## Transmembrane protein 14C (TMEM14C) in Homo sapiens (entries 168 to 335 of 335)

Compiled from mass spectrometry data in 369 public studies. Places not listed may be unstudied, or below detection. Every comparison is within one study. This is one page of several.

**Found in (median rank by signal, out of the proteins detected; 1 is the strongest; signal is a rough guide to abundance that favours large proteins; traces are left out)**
- Huh7 cells (Homo sapiens with MERS coronavirus)  no. 3400 of 6900 (1 study)
- Kasumi-1 cells  no. 3200 of 5900 (1 study)
- bone marrow stromal stem cells  no. 2500 of 3700 (1 study)
- HFF cells infected with parasites (Toxoplasma gondii with Homo sapiens)  no. 2700 of 4000 (1 study)
- MUTZ-3 cells  no. 2700 of 4200 (1 study)
- HEK293 cells  no. 3600 of 7300 (13 studies, middle half 1800 to 4100)
- BT40 cells  no. 2900 of 4600 (1 study)
- PSN1 cells  no. 4100 of 8900 (1 study)
- iPSC-derived myoblasts  no. 3300 of 5700 (1 study)
- EBC-1 cells  no. 3700 of 7100 (1 study)
- iPSC-derived cortical neurons  no. 3200 of 5500 (2 studies, 3200 to 3300)
- skin organoid epidermis  no. 3700 of 7100 (1 study)
- A549 cells (Homo sapiens with Human adenovirus C serotype 5)  no. 3300 of 5600 (1 study)
- HCT116 cells  no. 3800 of 7200 (5 studies, 1400 to 4000)
- DKFZ-BT40 cells  no. 3400 of 5600 (1 study)
- KM12 cells  no. 3700 of 6700 (1 study)
- HepAD38 cells  no. 3000 of 4400 (1 study)
- skin  no. 3300 of 5200 (1 study)
- UT-7 cells  no. 3500 of 5900 (1 study)
- lung  no. 3900 of 7300 (2 studies, 3900 to 4000)
- sperm  no. 3800 of 6800 (2 studies, 2800 to 4800)
- SKOV3-IP1 cells  no. 3700 of 6300 (1 study)
- KURAMOCHI cells  no. 3300 of 5100 (1 study)
- AMO-1 cells  no. 3400 of 5300 (1 study)
- left atrium  no. 3400 of 5300 (1 study)
- SK-N-BE(2) cells  no. 3500 of 5600 (1 study)
- liver sinusoidal endothelial cells  no. 3900 of 6800 (1 study)
- peripheral blood leukemia cells  no. 3600 of 5800 (1 study)
- exocrine pancreas parenchyma  no. 3700 of 5900 (1 study)
- NCI-H292 cells  no. 3700 of 6000 (1 study)
- LS174T cells  no. 3700 of 6000 (1 study)
- RCC4 cells  no. 3800 of 6300 (1 study)
- ML-2 cells  no. 3700 of 5800 (1 study)
- AsPC-1 cells  no. 4000 of 6700 (1 study)
- cultured cancer cells  no. 4400 of 8300 (1 study)
- PNT1A cells  no. 3500 of 5300 (1 study)
- H4 cells  no. 3500 of 5100 (1 study)
- HL-60 cells  no. 3800 of 5700 (1 study)
- CD4+ T cells  no. 4400 of 7700 (1 study)
- OV231 cells  no. 4300 of 7200 (1 study)
- HEL92.1.7 cells  no. 3900 of 5800 (1 study)
- hippocampal graft (Homo sapiens with Mus musculus)  no. 4500 of 7600 (1 study)
- synovial fibroblasts  no. 4000 of 6000 (1 study)
- N/TERT-1 keratinocytes  no. 4200 of 6900 (1 study)
- proximal tubular epithelial cells  no. 4100 of 6400 (1 study)
- PL-21 cells  no. 4000 of 5700 (1 study)
- COR-L24 cells  no. 4800 of 8500 (1 study)
- head and neck squamous cell carcinoma tumor  no. 5000 of 9200 (1 study)
- breast  no. 4600 of 7300 (1 study)
- enteroids  no. 4300 of 6300 (1 study)
- T-REx-293 cells  no. 5100 of 8900 (1 study)
- OECM-1 cells  no. 4500 of 6700 (1 study)
- SW1990 cells  no. 4600 of 7000 (1 study)
- medulloblastoma  no. 4700 of 7200 (1 study)
- VCaP cells  no. 4800 of 7100 (1 study)
- KYSE-270 cells  no. 5300 of 8300 (1 study)
- placenta barrier model  no. 4900 of 7000 (1 study)
- H441 cells  no. 5100 of 7600 (1 study)
- melanoma  no. 5000 of 7300 (1 study)
- Ewing sarcoma cells  no. 5100 of 7300 (1 study)
- cardiac endothelial cells  no. 5500 of 8400 (1 study)
- SU.86.86 cells  no. 5400 of 7900 (1 study)
- mobilized peripheral blood CD34+ cells  no. 5500 of 8300 (1 study)
- D283 Med cells  no. 5900 of 9600 (1 study)
- blood outgrowth endothelial cells  no. 5700 of 8300 (1 study)
- SNU-C5 cells (Homo sapiens with Escherichia coli)  no. 6200 of 9100 (1 study)

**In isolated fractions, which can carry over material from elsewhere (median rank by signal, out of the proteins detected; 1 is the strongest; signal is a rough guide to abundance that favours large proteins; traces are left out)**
- HEK293T cells, mitochondria  no. 74 of 2900 (1 study)
- Kelly cells, plasma membrane  no. 170 of 3400 (1 study)
- lung adenocarcinoma cell lines, membranes  no. 190 of 2200 (1 study)
- pancreatic cancer cell lines, nucleus  no. 250 of 2800 (1 study)
- U2OS cells, mitochondria-enriched membranes  no. 340 of 3900 (1 study)
- dermal fibroblasts, extracellular matrix  no. 220 of 1400 (1 study)
- SK-N-AS cells, plasma membrane  no. 410 of 4400 (1 study)
- K562 cells, SMA-resistant membranes  no. 210 of 710 (1 study)
- lung, extracellular vesicles  no. 340 of 1800 (1 study)
- neuroblastoma xenograft, plasma membrane  no. 530 of 3300 (1 study)
- IMR-90 cells, soluble fraction  no. 770 of 7100 (1 study)
- umbilical vein endothelial cells, mitochondria  no. 560 of 2900 (1 study)
- U2OS cells, mitochondrial membranes  no. 660 of 3600 (1 study)
- Jurkat cells, SMA-resistant membranes  no. 420 of 1500 (1 study)
- fibroblasts, mitochondria-enriched membranes  no. 620 of 3100 (1 study)
- angular gyrus, Sarkosyl-soluble fraction  no. 720 of 4000 (1 study)
- umbilical vein endothelial cells, mitochondria (Homo sapiens with Acinetobacter baumannii)  no. 570 of 2600 (1 study)
- pancreatic cancer cell lines, culture medium  no. 500 of 1800 (1 study)
- SK-N-BE(2)-C cells, plasma membrane  no. 900 of 4900 (1 study)
- SH-SY5Y cells, plasma membrane  no. 1100 of 4600 (1 study)
- A549 cells, late endosomes (Homo sapiens with Influenza A virus)  no. 1400 of 7200 (1 study)
- IMR-90 cells, insoluble fraction  no. 1500 of 7300 (1 study)
- A549 cells, early endosomes (Homo sapiens with Influenza A virus)  no. 1800 of 7400 (1 study)
- NGP cells, plasma membrane  no. 1600 of 5500 (1 study)

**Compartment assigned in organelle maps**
- nucleus (UniProt gives mitochondrion)  HEK293 cells

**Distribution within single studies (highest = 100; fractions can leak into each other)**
- biliary tract cancer cell lines 100, pleura cancer cell lines 79, central nervous system cancer cell lines 73, thyroid cancer cells 67, down to haematopoietic and lymphoid cancer cell lines 30
- SET-2 cells 100, Kasumi-1 cells 53, UT-7 cells 45, ML-2 cells 41, down to OCI-AML5 cells 6
- TT cells 100, COR-L24 cells 22, KYSE-270 cells 17, SU.86.86 cells 14
- PLC/PRF/5 cells 100, Hep3B cells 64, HepG2 cells 59, HuH-1 cells 58, down to Huh7 cells 27
- K562 cells 100, A431 cells 26, NCI-H1975 cells 9, NCI-H2030 cells 7, down to LPS141 cells 4
- Panc 10.05 cells 100, MIA PaCa-2 cells 42, PANC-1 cells 34, AsPC-1 cells 25, down to HPAC cells 14
- PLC/PRF/5 cells 100, Hep3B cells 64, HepG2 cells 59, HuH-1 cells 58, down to PH5CM-LTb1 cells 5
- fractions of MDA-MB-231 cells: motile vesicles 100, blebbisomes 79, large extracellular vesicles 43, small extracellular vesicles 1

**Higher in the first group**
- CR-1-31-B (10 nM, 36 h) vs DMSO — human A375 melanoma cells — 1.8× (n=4)
- cisplatin vs dimethylformamide vehicle — human A549 lung carcinoma cells — 2.5× (n=5)
- triple-negative breast tumor vs matched adjacent non-tumor tissue — surgically resected breast tissue from patients with triple-negative breast cancer — 1.9× (n=9)
- 14 days of differentiation (PBS) vs undifferentiated — human neural stem cells differentiated in culture for 14 days vs human neural stem cells in culture — 2.2× (n=3)
- rosiglitazone vs solvent control — adipocytes differentiated in culture from stromal vascular fraction cells of human subcutaneous adipose tissue — 2.1× (n=7)
- MRPS27 knockout vs wild type — human HEK293 cells — 3.2× (n=4)
- BI03058451 (1 µM, 24 h) vs DMSO — human HEK293 cells — 1.5× (n=3)
- cycloheximide (100 µg/ml, 24 h) vs DMSO — human HEK293 cells — 1.4× (n=3)
- ATP5F1B knockout vs wild type — human HEK293 cells — 1.6× (n=3)
- NDUFAF4 knockout vs wild type — human HEK293T cells — 1.6× (n=3)
- LYSET knockout vs wild type — lysosomes purified from human HEK293T cells — 1.6× (n=3)
- serum-free substitute vs fetal bovine serum at seeding, 1 week culture — 3D spheroids of primary human hepatocytes — 1.6× (n=4)
- HCMV infection (48 h) vs mock, in ZAP knockout cells — human HFF-1 foreskin fibroblasts — 2.3× (n=4)
- PSTK knockout vs wild type, both treated with BSO — human HT-1080 cells — 1.5× (n=5)
- replicative senescent vs proliferative, both ATP-supplemented — NP-40-insoluble fraction of human IMR90 lung fibroblasts — 1.9× (n=4)
- replicative senescent vs proliferative, both ATP-supplemented — NP-40-soluble fraction of human IMR90 lung fibroblasts — 1.5× (n=4)
- Inflachromene (5 days) vs untreated — proliferative early-passage human IMR90 lung fibroblasts — 1.6× (n=3)
- replicative senescence vs proliferative cells — human IMR90 lung fibroblasts — 1.7× (n=4)
- day 7 of neuronal differentiation vs undifferentiated iPSCs — human KOLF2.1J iPSCs differentiated into neurons in culture — 2.9× (n=5)
- day 14 of neuronal differentiation vs undifferentiated iPSCs — human KOLF2.1J iPSCs differentiated into neurons in culture — 2.2× (n=5)
- day 21 of neuronal differentiation vs undifferentiated iPSCs — human KOLF2.1J iPSCs differentiated into neurons in culture — 2× (n=5)
- day 7 of differentiation vs day 0 iPSCs — human Ff-I01 iPSCs differentiated into hepatocyte-like cells in 2D culture — 2.3× (n=3)
- day 9 of differentiation vs day 0 iPSCs — human Ff-I01 iPSCs differentiated into hepatocyte-like cells in 2D culture — 2.8× (n=3)
- day 11 of differentiation vs day 0 iPSCs — human Ff-I01 iPSCs differentiated into hepatocyte-like cells in 2D culture — 2.3× (n=3)
- day 13 of differentiation vs day 0 iPSCs — human Ff-I01 iPSCs differentiated into hepatocyte-like cells in 2D culture — 2.3× (n=3); this study has 2 more such comparisons
- PMA vs untreated, in SNORD127-inactivated cells — human K562 cells with SNORD127 gene inactivated — 1.7× (n=3)
- imatinib-resistant ImR vs parental K562, both drug-free — human K562 chronic myeloid leukemia cells and their imatinib-resistant derivative ImR — 1.5× (n=4)
- 10 nM R1881 vs ethanol vehicle — human LNCaP cells grown in charcoal-stripped serum medium — 2× (n=3)
- palbociclib (7 days) vs DMSO, in serum-containing medium — human MDA-MB-231 breast cancer cells — 1.3× (n=2)
- CD44 siRNA knockdown vs control — human MDA-MB-468 breast cancer cells — 1.7× (n=3)
- doxycycline-induced CDS2 knockout vs DMSO vehicle — human OMM2.5 uveal melanoma cells expressing Cas9 with a doxycycline-inducible CDS2 sgRNA — 1.6× (n=3)
- RMC-7977 (168 h) vs DMSO — human PANC-1 pancreatic cancer cells — 3.4× (n=3)
- day 3 vs day 0 of neuronal induction, 3D culture — human ReNcell neural stem cells differentiated into neurons — 1.9× (n=2)
- day 8 vs day 0 of neuronal induction, 3D culture — human ReNcell neural stem cells differentiated into neurons — 2.9× (n=2)
- day 18 vs day 0 of neuronal induction, 3D culture — human ReNcell neural stem cells differentiated into neurons — 3× (n=2)
- abrocitinib 4 weeks vs before treatment, lesional skin — skin tape strips from adults with moderate-to-severe atopic dermatitis, abrocitinib arm — 1.8× (n=11)
- 8 days vs 0 min of differentiation — human pluripotent stem cells differentiating into cerebral organoids — 1.4× (n=4)
- DOT1L inhibitor plus EZH2 inhibitor vs DMSO — human SU-DHL-6 diffuse large B cell lymphoma cells — 1.8× (n=4)
- temozolomide for 6 days vs untreated — human U251 glioblastoma cells under continuous temozolomide treatment — 2.5× (n=5)

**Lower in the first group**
- PR8 wild-type influenza A virus infection vs mock — human A549 cells — 1.6× (n=6)
- HIV-1 and SARS-CoV-2 co-infection vs mock — primary human brain astrocytes cultured from healthy cortical tissue — 1.3× (n=3)
- SARS-CoV-2 infection (24 h) vs mock — human Calu-3 cells — 1.4× (n=3)
- Plasmax vs DMEM culture medium — human CRL-1620 brain cancer cells — 1.9× (n=3)
- LIN28B siRNA vs non-targeting control siRNA — human Daoy medulloblastoma cells — 1.7× (n=3)
- TGFB1 (10 ng/mL, 48 h) vs untreated — human HCCLM3 hepatocellular carcinoma cells — 2× (n=3)
- MLN4924 (2 µM, 24 h) vs DMSO — human HEK293T cells — 1.6× (n=3)
- 25 µM mitragynine (24 h) vs DMSO vehicle — human HT-29 colorectal adenocarcinoma cells — 3× (n=5)
- 50 µM mitragynine (24 h) vs DMSO vehicle — human HT-29 colorectal adenocarcinoma cells — 2.3× (n=5)
- erdafitinib-resistant vs parental — human JMSU1 bladder cancer cells — 1.7× (n=3)
- HOTAIRM1 shRNA knockdown vs non-target shRNA — human LN-229 glioblastoma cells stably expressing shRNA — 2× (n=4)
- M2 macrophages vs monocytes — monocyte-derived myeloid cells from healthy human blood donors vs monocytes from healthy human blood donors — 1.9× (n=3)
- acinar cell carcinoma vs normal — formalin-fixed paraffin-embedded pancreas tissue from people — 1.6× (n=9)
- 500 nM decitabine vs untreated — human SKOV3-IP1 ovarian cancer cells — 8.9× (n=3)
- periprosthetic joint infection vs non-infectious arthroplasty failure — sonicate fluid from arthroplasty components removed at revision surgery from people — 1.5× (n=24)
- MZ1-resistant vs parental — human SUM159 breast cancer cells — 3.2× (n=4)
- doxycycline withdrawal for 7 days vs doxycycline maintained for 7 days — human TREx-293 cells with conditional Ku70 knockout (endogenous Ku70 knocked out, Ku70-HA expressed under doxycycline control) — 7.8× (n=3)
- laminar shear stress vs static — human umbilical vein endothelial cells (HUVEC) cultured under flow or static conditions — 2.3× (n=4)

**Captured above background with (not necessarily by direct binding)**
- calnexin-HA pull-down vs untagged-cell pull-down, mock-infected — anti-HA pull-downs of ER-enriched post-mitochondrial fractions from human A549 cells — 5× (n=6)
- CD47 pull-down vs control vector — anti-HA pull-downs from human glioblastoma cells — quantified only in CD47 full length (n=3)
- Drp1 nanotrap D63 pull-down vs GFP-Trap control — anti-Drp1 nanotrap and GFP-Trap pull-downs from soluble lysates of human HEK293 cells — 2× (n=3)
- FLAG-TOM20 pull-down vs control pull-down — anti-FLAG pull-downs of mitochondria from human HEK293 Flp-In T-REx cells — 7.6× (n=4)
- TOMM22-FLAG pull-down vs empty vector pull-down — anti-FLAG pull-downs from mitochondria of human HEK293T cells — 4× (n=4)
- TOMM22-FLAG pull-down vs empty vector pull-down, both after tBu-PhoX crosslinking — anti-FLAG pull-downs from mitochondria of human HEK293T cells — 3.2× (n=5)
- ZDHHC20(Y181G) vs wild-type ZDHHC20, both labelled with 18-Bz probe — probe-labelled, click-enriched proteins from human PANC-1 cells overexpressing ZDHHC20 — 4× (n=4)
- OB-b3 probe (1 µM) vs null probe (20 µM) — biotin-azide Neutravidin pull-downs of photo-crosslinked probe-labelled proteins from human SJSA-1 cells — 2.1× (n=4)
- PP-2 probe (5 µM) vs null probe (20 µM) — biotin-azide Neutravidin pull-downs of photo-crosslinked probe-labelled proteins from human SJSA-1 cells — 2.3× (n=4)
- OB-b3 probe vs parent compound OB-b alone — streptavidin-type (NeutrAvidin) enrichment of probe-labelled proteins from human SJSA-1 cells — quantified only in probe (n=4)

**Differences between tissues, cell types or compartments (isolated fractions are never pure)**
- density fraction 7 (mitochondria-enriched EVs) vs fraction 4 (endo-lysosomal-enriched EVs) — extracellular vesicles isolated by density gradient from postmortem brain tissue of individuals with Alzheimer's disease — 2.3× higher (n=8)
- MoVes vs small EVs — extracellular vesicles from human MDA-MB-231 breast cancer cells — 91× higher (n=3)